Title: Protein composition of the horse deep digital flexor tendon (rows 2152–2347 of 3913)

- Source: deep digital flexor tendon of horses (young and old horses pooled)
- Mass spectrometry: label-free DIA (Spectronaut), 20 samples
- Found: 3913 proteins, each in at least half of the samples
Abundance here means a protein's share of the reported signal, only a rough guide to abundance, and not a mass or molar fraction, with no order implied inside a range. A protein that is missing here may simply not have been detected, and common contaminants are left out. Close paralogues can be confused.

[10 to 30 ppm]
gene	accession	name
AASDHPPT	A0A5F5PTV0	L-aminoadipate-semialdehyde dehydrogenase-phosphopantetheinyl transferase
ABCE1	A0A9L0TNK3	ATP binding cassette subfamily E member 1
ACAD9	A0A9L0SIX4	Acyl-CoA dehydrogenase family member 9
ACADS	A0A3Q2H021	short-chain acyl-CoA dehydrogenase
ACSM3	A0A9L0TSS4	medium-chain acyl-CoA ligase
ACTR3B	A0A9L0TPK8	Actin related protein 3B
AGO1	F6QQB3	Argonaute RISC component 1
AIF1	A0A5F5PSN1	Allograft inflammatory factor 1
AIMP2	F7D5D9	Aminoacyl tRNA synthase complex-interacting multifunctional protein 2
ALDH16A1	A0A9L0TI87	Aldehyde dehydrogenase family 16 member A1
ANG	Q5VI84	Angiogenin
ANK3	A0A3Q2H0A1	Ankyrin 3
AP3S1	A0A3Q2GVS5	Adaptor related protein complex 3 subunit sigma 1
APOM	A0A9L0SLS8	Apolipoprotein M
ARHGAP10	A0A3Q2HAV3	Rho GTPase activating protein 10
ARMC1	F6X3R8	Armadillo repeat-containing protein 1
ATP6V1H	A0A3Q2L3V8	V-type proton ATPase subunit H
BCKDHB	A0A9L0SWD4	3-methyl-2-oxobutanoate dehydrogenase (2-methylpropanoyl-transferring)
BOLA1	A0A3Q2IBY8	BolA family member 1
BTD	A0A9L0SSE8	Biotinidase
C11orf68	A0A9L0RVH5	Chromosome 11 open reading frame 68
C1S	F7BQD6	Complement C1s
C7H11orf54	A0A9L0RJN7	Chromosome 7 C11orf54 homolog
CBX1	F6W843	Chromobox 1
CD200	A0A9L0S0R3	CD200 molecule
CDC42EP5	A0A3Q2I051	CDC42 effector protein 5
CHCHD2	A0A9L0TLA4	Coiled-coil-helix-coiled-coil-helix domain containing 2
CHST14	A0A9L0RP34	Carbohydrate sulfotransferase
CISD2	A0A9L0T0U5	CDGSH iron-sulfur domain-containing protein 2
CLEC14A	F6QP56	C-type lectin domain containing 14A
CLIP2	A0A9L0SJ32	CAP-Gly domain containing linker protein 2
CMTM6	A0A3Q2HTZ7	CKLF like MARVEL transmembrane domain containing 6
CNBP	F6YF95	CCHC-type zinc finger nucleic acid binding protein
COMMD1	A0A9L0RBV5	COMM domain-containing protein 1
COMMD7	A0A9L0R8B9	COMM domain containing 7
COPS6	A0A9L0QZ48	COP9 signalosome complex subunit 6
CPNE2	A0A9L0SXX0	Copine 2
CREG1	F6XUV6	Cellular repressor of E1A stimulateds 1
CSTA	F6YCC0	Cystatin A
CUL2	A0A3Q2L9D5	Cullin 2
CUL3	A0A5F5Q1S8	Cullin 3
CXCL14	A0A3Q2I5C4	Chemokine interleukin-8-like domain-containing protein
DCK	A0A9L0RAP3	Deoxycytidine kinase
DCLK1	A0A3Q2IDI2	non-specific serine/threonine protein kinase
DDI2	F7E081	Regulatory solute carrier protein family 1 member 1
DGKA	A0A9L0RSK7	Diacylglycerol kinase
DHRS11	A0A9L0SVC9	Dehydrogenase/reductase 11
DIP2A	A0A9L0SVT3	Disco interacting protein 2 homolog A
DMAC2L	A0A9L0S894	Distal membrane arm assembly component 2 like
DMTN	A0A3Q2KLN5	Dematin actin binding protein
DNAJB11	A0A9L0SFQ1	DnaJ homolog subfamily B member 11
DNAJC11	A0A3Q2H4J2	DnaJ heat shock protein family (Hsp40) member C11
DPAGT1	A0A9L0TJV9	UDP-N-acetylglucosamine--dolichyl-phosphate N-acetylglucosaminephosphotransferase
DPYD	F7AQA4	Dihydropyrimidine dehydrogenase
EIF3D	F6VVG6	Eukaryotic translation initiation factor 3 subunit D
EIF3E	A0A9L0TC24	Eukaryotic translation initiation factor 3 subunit E
EMC2	A0A3Q2I2Z3	ER membrane protein complex subunit 2
EML4	A0A3Q2HPF5	EMAP like 4
ENSA	A0A9L0R4E0	Alpha-endosulfine
EPS15L1	A0A3Q2GSS2	Epidermal growth factor receptor pathway substrate 15 like 1
ERLIN1	A0A3Q2GVX9	Erlin
FARP1	F6V541	FERM, ARHGEF and pleckstrin domain-containing protein 1
FARSA	A0A9L0TTT1	Phenylalanine--tRNA ligase alpha subunit
FBXO7	F6X992	F-box protein 7
FCSK	A0A9L0RJQ5	Fucose kinase
FERMT3	A0A5F5PTW4	FERM domain containing kindlin 3
GALE	F6SUZ2	UDP-glucose 4-epimerase
GCLM	F6WKI2	GCS light chain
GFPT2	F6Z640	glutamine--fructose-6-phosphate transaminase (isomerizing)
GLRX	A0A5F5PPQ9	Glutaredoxin-1
GM2A	Q3S4D6	GM2 activator protein
GNG10	F6S769	Guanine nucleotide-binding protein subunit gamma
GOLGA7	A0A9L0RPR6	Golgin subfamily A member 7
GPHN	A0A3Q2HFK2	Gephyrin
GPX8	A0A9L0SB51	Glutathione peroxidase
GSPT1	F6YDK2	Eukaryotic peptide chain release factor GTP-binding subunit
GYS1	A0A9L0R5Z0	Glycogen [starch] synthase
HCLS1	A0A9L0TC63	Hematopoietic cell-specific Lyn substrate 1
HLA-DMB	A0A9L0SCG7	Major histocompatibility complex, class II, DM beta
HMOX2	F6Z702	heme oxygenase (biliverdin-producing)
HPCAL1	A0A5F5PVD2	Hippocalcin-like protein 1
HSDL2	F6PQF9	Hydroxysteroid dehydrogenase-like protein 2
IDH3B	A0A3Q2IEM5	Isocitrate dehydrogenase
IMPDH2	A0A9L0RH24	Inosine-5'-monophosphate dehydrogenase
ISOC2	F6TAP4	Isochorismatase domain-containing protein 2
ITGA9	A0A9L0SIZ9	Integrin subunit alpha 9
KDSR	A0A9L0S2B1	3-dehydrosphinganine reductase
KPNA3	F6W1A9	Importin subunit alpha
KYAT1	A0A9L0RBT7	Kynurenine aminotransferase 1
KYAT3	A0A3Q2HAK8	Kynurenine--oxoglutarate transaminase 3
L3HYPDH	A0A9L0S197	trans-L-3-hydroxyproline dehydratase
LACTB	A0A5F5PL31	Lactamase beta
LCMT1	A0A5F5PNS2	Leucine carboxyl methyltransferase 1
LOC100052533	F6VJ01	PrdX deacylase domain-containing protein 1
LOC100053137	A0A9L0RKP8	Citrate transport protein
LOC100061787	A0A3Q2IFZ6	Carbonyl reductase (NADPH)
LOC100064952	F7BCP3	Dol-P-Glc:Glc(2)Man(9)GlcNAc(2)-PP-Dol alpha-1,2-glucosyltransferase
LOC100068317	A0A3Q2KXN9	Uncharacterized protein
LOC102150150	A0A3Q2H088	Ig-like domain-containing protein
LOC105761007	F7D8W6	GB1/RHD3-type G domain-containing protein
LOC106783161	F6YWC0	Sushi domain-containing protein
LOC111771768	A0A3Q2KYR8	BTB domain-containing protein
LRRFIP2	A0A3Q2KU34	Leucine-rich repeat flightless-interacting protein 2
MACROD1	A0A9L0RKN6	Mono-ADP ribosylhydrolase 1
MAP2K2	A0A9L0SF07	Dual specificity mitogen-activated protein kinase kinase 2
MARS1	A0A9L0SD70	Methionine--tRNA ligase, cytoplasmic
MCCC2	A0A5F5Q004	methylcrotonoyl-CoA carboxylase
MCU	A0A9L0TGB2	Calcium uniporter protein
MDC1	A0A9L0SYF0	Mediator of DNA damage checkpoint protein 1
MPI	A0A9L0S621	Mannose-6-phosphate isomerase
MT-ND1	P48652	NADH-ubiquinone oxidoreductase chain 1
MVB12A	F6PZ21	Multivesicular body subunit 12A
MYO18A	A0A3Q2HTL6	Myosin XVIIIA
NDUFA6	A0A9L0T724	NADH dehydrogenase [ubiquinone] 1 alpha subcomplex subunit 6
NDUFA7	F7DSQ7	NADH dehydrogenase [ubiquinone] 1 alpha subcomplex subunit 7
NDUFB3	A0A9L0RGU7	NADH dehydrogenase [ubiquinone] 1 beta subcomplex subunit 3
NDUFB7	F6QMH7	NADH dehydrogenase [ubiquinone] 1 beta subcomplex subunit 7
NDUFC2	A0A3Q2L2I0	NADH dehydrogenase [ubiquinone] 1 subunit C2
NECAP2	F6QUV8	NECAP endocytosis associated 2
NFIB	A0A5F5PHC6	Nuclear factor 1
NFIX	A0A5F5Q3G9	Nuclear factor 1
NFYC	A0A3Q2H5Y4	Nuclear transcription factor Y subunit gamma
NUDCD2	A0A9L0RYB8	NudC domain containing 2
NXN	A0A9L0TBW4	Nucleoredoxin
OGA	A0A5F5PZM4	O-GlcNAcase
OTUB1	A0A3Q2HFD7	ubiquitinyl hydrolase 1
PALS2	A0A9L0TFC1	Protein associated with LIN7 2, MAGUK p55 family member
PAPSS1	A0A9L0S9I2	3'-phosphoadenosine 5'-phosphosulfate synthase 1
PCCB	A0A5F5PGK6	Propionyl-CoA carboxylase beta chain, mitochondrial
PHLDB1	A0A3Q2I4E5	Pleckstrin homology like domain family B member 1
PIR	A0A3Q2H3P3	Pirin
PKN2	F6S2E6	protein kinase C
PLAA	F7CG24	Phospholipase A2 activating protein
PLCB3	A0A5F5PG25	1-phosphatidylinositol 4,5-bisphosphate phosphodiesterase
PODXL	A0A3Q2IG74	Podocalyxin
PPM1G	F6Z8G6	Protein phosphatase 1G
PRNP	A0A3Q2HBS4	Major prion protein
PRPF6	A0A5F5Q2C9	Pre-mRNA-processing factor 6
PRPF8	F6RNK0	Pre-mRNA processing factor 8
PRPSAP2	F6VDC9	Phosphoribosyl pyrophosphate synthase-associated protein 2
PRRC1	A0A9L0SC92	Proline rich coiled-coil 1
PTPN1	A0A9L0RKR2	protein-tyrosine-phosphatase
PTPN23	F6Z3J4	Protein tyrosine phosphatase non-receptor type 23
PTRH2	F6XGU7	peptidyl-tRNA hydrolase
PURB	A0A9L0SWZ6	Purine rich element binding protein B
RAB11FIP5	A0A3Q2KXT4	RAB11 family interacting protein 5
RAB12	F7DIV5	RAB12, member RAS onco family
RABEP2	A0A3Q2LPQ6	Rab GTPase-binding effector protein 2
RAD21	A0A9L0RSR8	RAD21 cohesin complex component
RANGAP1	A0A9L0TE36	Ran GTPase activating protein 1
RBFOX2	A0A9L0TEB4	RNA binding protein fox-1 homolog 2
RMDN3	A0A9L0TFH5	Regulator of microtubule dynamics protein 3
RPL26	A0A9L0TE82	Large ribosomal subunit protein uL24
RTCA	A0A9L0SKJ4	RNA 3'-terminal phosphate cyclase
RWDD4	A0A5F5Q217	RWD domain containing 4
SAMM50	F6WBL7	SAMM50 sorting and assembly machinery component
SCO1	F6SNL7	Synthesis of cytochrome C oxidase 1
SDHD	A0A3Q2HHD4	Succinate dehydrogenase [ubiquinone] cytochrome b small subunit
SEC24C	F6XTW3	SEC24 homolog C, COPII coat complex component
SLC25A13	A0A3Q2KTP4	Solute carrier family 25 member 13
SMARCE1	A0A9L0TPM4	SWI/SNF related, matrix associated, actin dependent regulator of chromatin, subfamily e, member 1
SNED1	F6RXB8	Sushi, nidogen and EGF like domains 1
SNF8	A0A9L0R0M7	Vacuolar-sorting protein SNF8
SNX6	A0A9L0TTN2	Sorting nexin
SRP68	A0A9L0REJ1	Signal recognition particle subunit SRP68
SRPRA	F7D2J2	SRP receptor subunit alpha
STEAP1	F6TQN7	Ferric oxidoreductase domain-containing protein
STEAP4	F7A3D1	STEAP4 metalloreductase
STIM1	A0A9L0SE23	Stromal interaction molecule 1
STK38	A0A9L0SRE2	Serine/threonine kinase 38
STRN3	A0A3Q2HFF7	Striatin 3
SVIL	A0A3Q2H421	Supervillin
SYNGR2	F6WKC9	Synaptogyrin
TBC1D9B	A0A3Q2H6F3	TBC1 domain family member 9B
TES	A0A3Q2HNH7	Testin
THUMPD3	A0A9L0SD49	THUMP domain containing 3
TK2	F7DIC6	Thymidine kinase 2
TMEM106B	A0A9L0RCV8	Transmembrane protein 106B
TMOD2	A0A9L0S6P5	Tropomodulin 2
TNFAIP8L3	F6QWM5	TNF alpha induced protein 8 like 3
TOLLIP	A0A9L0RQH7	Toll interacting protein
TOM1L2	A0A9L0SDE7	Target of myb1 like 2 membrane trafficking protein
TOMM22	A0A3Q2LEX1	Mitochondrial import receptor subunit TOM22 homolog
TOMM34	F7C8U3	Translocase of outer mitochondrial membrane 34
TOR1A	F7APJ8	Torsin-1A
TP53I11	A0A9L0SZS6	Tumor protein p53-inducible protein 11
TSC22D3	A0A9L0T4J1	TSC22 domain family protein 3
TSG101	F6ZA94	Tumor susceptibility 101
TSPAN6	A0A5F5Q142	Tetraspanin
USO1	A0A3Q2HND6	General vesicular transport factor p115
VPS36	A0A9L0TQR9	Vacuolar protein-sorting-associated protein 36
WASL	F6TB03	WASP like actin nucleation promoting factor
WDR13	F6SFV9	WD repeat domain 13
WDR82	F7C804	WD repeat domain 82
YIPF5	F6PLB3	Protein YIPF
ZC3H15	F6PSI1	Zinc finger CCCH domain-containing protein 15